**B4E2S3, cDNA FLJ56561 in Homo sapiens**

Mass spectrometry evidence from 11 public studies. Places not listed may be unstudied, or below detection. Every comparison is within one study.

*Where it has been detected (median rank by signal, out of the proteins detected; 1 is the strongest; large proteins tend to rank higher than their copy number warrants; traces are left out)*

* T2 cells: #1000 of 4700 (1 study)
* KCNR cells: #1700 of 8700 (1 study)
* Mast97 cells: #1900 of 8700 (1 study)
* hTERT-BJ-5ta fibroblasts: #1000 of 2300 (1 study)
* coronary artery smooth muscle cells: #1300 of 3600 (2 studies)
* gingival fibroblasts (Homo sapiens with Human alphaherpesvirus 1): #1700 of 5200 (1 study)
* LM2 cells: #2000 of 7400 (1 study)
* craniopharyngioma: #1900 of 5300 (1 study)
* breast: #2300 of 7300 (1 study)
* MAST109 cells: #3300 of 8700 (1 study)
* HMC3 cells: #3400 of 8200 (1 study)
* T24 cells: #3800 of 5700 (1 study)
* HEK293T cells: #5100 of 8100 (1 study)